Dynein axonemal assembly factor 10 (HZGJ), Homo sapiens

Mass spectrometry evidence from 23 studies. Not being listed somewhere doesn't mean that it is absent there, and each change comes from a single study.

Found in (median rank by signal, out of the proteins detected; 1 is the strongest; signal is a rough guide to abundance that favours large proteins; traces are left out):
- prefrontal cortex [#780 of 8500 (1 study)]
- ARPE-19 cells [#1500 of 8300 (1 study)]
- HMC3 cells [#1900 of 8200 (1 study)]
- breast [#1800 of 7300 (1 study)]
- coronary artery smooth muscle cells [#1400 of 4000 (1 study)]
- GAMG cells [#1900 of 6600 (1 study)]
- craniopharyngioma [#1700 of 5300 (1 study)]
- kidney tubular epithelial cells [#2400 of 9200 (1 study)]
- ovarian tumor [#2400 of 7300 (1 study)]
- LM2 cells [#2400 of 7400 (1 study)]
- peripheral blood leukocytes [#1900 of 4100 (1 study)]
- Hs 578T cells [#2400 of 5800 (1 study)]
- A549 cells (Homo sapiens with Influenza B virus) [#2500 of 5300 (1 study)]
- blood platelets [#2200 of 4100 (1 study)]
- A549 cells (Homo sapiens with Influenza A virus) [#2800 of 5600 (1 study)]
- breast tumor [#3100 of 6700 (1 study)]
- H9 embryonic stem cells [#2600 of 4600 (1 study)]
- T2 cells [#2700 of 4700 (1 study)]
- tonsil [#2800 of 5000 (1 study)]
- JSQ-3 cells [#2300 of 3300 (1 study)]
- T24 cells [#3000 of 5700 (1 study)]
- LNCaP cells [#3300 of 6300 (1 study)]
- organotypic epidermis [#3700 of 6700 (1 study)]
- RKO cells [#3600 of 5900 (1 study)]
- BT-20 cells [#4200 of 8100 (1 study)]

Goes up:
- human HT-29 colorectal adenocarcinoma cells | 25 µM mitragynine (24 h) vs DMSO vehicle | 3.1× (n=5)
- human HT-29 colorectal adenocarcinoma cells | 50 µM mitragynine (24 h) vs DMSO vehicle | 2.6× (n=5)

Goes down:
- surgically resected breast tissue from patients with triple-negative breast cancer | triple-negative breast tumor vs matched adjacent non-tumor tissue | 2.2× (n=9)

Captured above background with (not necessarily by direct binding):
- GFP-Trap pull-downs from human RPE1 WDR34 knockout cells stably expressing GFP-tagged proteins | GFP-WDR34 wild type pull-down vs GFP alone | 2.1× (n=2)